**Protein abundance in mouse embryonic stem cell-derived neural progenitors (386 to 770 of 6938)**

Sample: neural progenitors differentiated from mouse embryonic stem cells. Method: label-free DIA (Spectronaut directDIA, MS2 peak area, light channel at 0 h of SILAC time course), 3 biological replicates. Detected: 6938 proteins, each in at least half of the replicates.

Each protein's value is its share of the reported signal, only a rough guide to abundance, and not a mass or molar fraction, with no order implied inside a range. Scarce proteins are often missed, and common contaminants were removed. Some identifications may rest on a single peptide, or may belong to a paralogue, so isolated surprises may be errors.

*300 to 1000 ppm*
- Actn4
- Adsl
- Adss2
- Ahsa1
- Ak2
- Aldh2
- Aldh9a1
- Anp32b
- Api5
- Arpc4
- Atp5f1d
- Atp5me
- Atp5mf
- Atp5pb
- Atp5po
- Atp6v1b2
- Atxn10
- Bcat1
- Bub3
- Bzw1
- Bzw2
- Calu
- Cand1
- Capza2
- Capzb
- Casp3
- Cbx5
- Cdc37
- Cdc42
- Cdk1
- Cdv3
- Clic1
- Copa
- Cotl1
- Cpsf6
- Ctsd
- Cyb5b
- Ddb1
- Ddost
- Ddx19a
- Ddx39a
- Depdc5
- Dhfr
- Dkc1
- Dlat
- Dnajc8
- Dnajc9
- Dnmt1
- Dpp3
- Dstn
- Dync1h1
- Eif1a
- Eif3d
- Eif3f
- Eif3h
- Eif3i
- Eif3j2
- Eif4a3
- Eif4b
- Eif4g1
- Eif4h
- Elavl1
- Elob
- Erh
- Erp29
- Etf1
- Ewsr1
- Farsb
- Fen1
- Fh
- G3bp2
- Galk1
- Ganab
- Gar1
- Gart
- Get3
- Glod4
- Glrx3
- Gmps
- Grpel1
- Gspt1
- Gtf2i
- H2ac21
- H2ax
- Hars1
- Has1
- Hdac1
- Hdgf
- Hmgb1
- Hyou1
- Iars1
- Ilf2
- Immt
- Impact
- Ipo7
- Jpt2
- Kpna2
- Kpna3
- Lamp2
- Lars1
- Ldhb
- Lgals1
- Lig1
- Lsm3
- Lsm4
- Lsm5
- Lsm6
- Lsm7
- Lsm8
- Mad2l1
- Magoh
- Map1b
- Mat2a
- Mat2b
- Matr3
- Mcm2
- Mrpl12
- Msn
- Mtap
- Myh9
- Myl12b
- Naa15
- Naca
- Nampt
- Nap1l4
- Nars1
- Nedd4
- Nedd4l
- Nherf1
- Nop2
- Nop58
- Nub1
- Nudcd2
- Nup93
- Oat
- Ogdh
- Ogfr
- Ola1
- Pabpn1
- Pafah1b3
- Pdha1
- Pdia4
- Pes1
- Pfas
- Pfkl
- Pgd
- Pgls
- Pmpcb
- Ppp1cc
- Prdx3
- Prdx4
- Prep
- Prmt1
- Prmt5
- Prmt8
- Psmb2
- Psmb3
- Psmc1
- Psmc4
- Psmc6
- Psmd2
- Psmd3
- Psmd8
- Ptbp1
- Puf60
- Rab1a
- Rangap1
- Rars1
- Rbm39
- Rbm8a
- Rfc4
- Rpa1
- Rpl21
- Rpl37a
- Rpl39
- Rps15
- Rps17
- Rps20
- Rps24
- Rrbp1
- Rsl1d1
- Rtn4
- Sae1
- Sap18
- Sar1b
- Sdha
- Sec61b
- Septin9
- Sf3b1
- Sh3bgrl
- Shmt2
- Skp1
- Smarca5
- Snrnp200
- Snrpa
- Snrpa1
- Snrpe
- Srrm2
- Srrt
- Srsf6
- Stmn1
- Stoml2
- Sugt1
- Supt16h
- Syncrip
- Tagln2
- Taldo1
- Tecr
- Thrap3
- Tmpo
- Tnpo1
- Top1
- Tpt1
- Tuba4a
- Tufm
- Txnl1
- Uba1
- Uba2
- Ube2d2
- Ube2i
- Ube2l3
- Uqcrc1
- Uqcrfs1
- Vdac3
- Vim
- Xpo1
- Yars1
- Ybx1

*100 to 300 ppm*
- Acaca
- Acin1
- Actl6a
- Actn1
- Actr3
- Adk
- Adrm1
- Aldh18a1
- Alyref
- Ap2b1
- Ap2m1
- Apex1
- Arcn1
- Arf4
- Arglu1
- Arpp19
- Atp1a1
- Atp5if1
- Atp5pf
- Atp6v1a
- Atp6v1e1
- Brix1
- Ca2
- Cap1
- Cdc5l
- Cfl2
- Chd4
- Cnn3
- Copb2
- Cops3
- Csde1
- Ctnna1
- Cttn
- Cyb5r3
- Dbn1
- Dcps
- Ddx1
- Dld
- Dnaja1
- Dnpep
- Edf1
- Eif3k
- Eif4e
- Eif5b
- Elp1
- Elp3
- Eprs1
- Ftsj3
- Fxr1
- Fxr2
- G6pdx
- Gcn1
- Ginm1
- Gnb1
- Got1
- Gps1
- Gtpbp4
- H3-5/H3-3a
- Hat1
- Hcfc1
- Hnrnpd
- Idh3a
- Idi1
- Igf2bp2
- Ilf3
- Impa1
- Itgb1
- Kif5b
- Lap3
- Lman1
- Lman2
- Lrpprc
- Lyar
- Mapk1
- Mapre1
- Mrto4
- Msh2
- Msh6
- Mta2
- Mtco2
- Mthfd1l
- Mvd
- Myef2
- Nmral1
- Nova2
- Nsdhl
- Nsun2
- Nutf2
- Oga
- Pafah1b2
- Pbdc1
- Pcnp
- Pdcd6ip
- Pdhb
- Phf5a
- Pklr
- Plec
- Pmvk
- Pnp
- Ppp1ca
- Ppp2r2a
- Prkcsh
- Prps1
- Psma6
- Psmb7
- Psmc5
- Psmd1
- Psmd6
- Psmd7
- Psmg1
- Ptbp3
- Ptk7
- Qki
- Rab5a
- Rbbp7
- Rbm25
- Rbm3
- Rfc2
- Rpl38
- Rplp1
- Rpn2
- Rps27
- RTRAF
- Septin7
- Sf3a1
- Sf3a3
- Sf3b6
- Shmt1
- Slc3a2
- Smarcc1
- Smc4
- Snrpf
- Snx3
- Sptan1
- Ssr1
- Strap
- Sumo1
- Tagln3
- Tars1
- Tbca
- Tcea1
- Tcerg1
- Tpr
- Tra2b
- Trmt112
- Txndc17
- Ube2k
- Ube2m
- Ube3a
- Ubxn1
- Uhrf1
- Umps
- Uqcrc2
- Usp14
- Usp5
- Vps35
- Wdr18